**Cricetulus griseus Rbbp5 (RB binding protein 5, histone lysine methyltransferase complex subunit)**

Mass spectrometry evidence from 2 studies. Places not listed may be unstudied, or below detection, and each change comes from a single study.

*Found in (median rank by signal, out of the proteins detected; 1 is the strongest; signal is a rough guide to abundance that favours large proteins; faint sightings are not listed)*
- CHO-K1GS cells	#1900 of 4700 (1 study)
- CHO-K1 cells	#2500 of 5000 (2 studies)

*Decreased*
- stationary phase (168 h) vs exponential growth phase (96 h) — non-antibody-producing CHO-K1GS cells grown in shake-flask culture — 1.6× (n=4)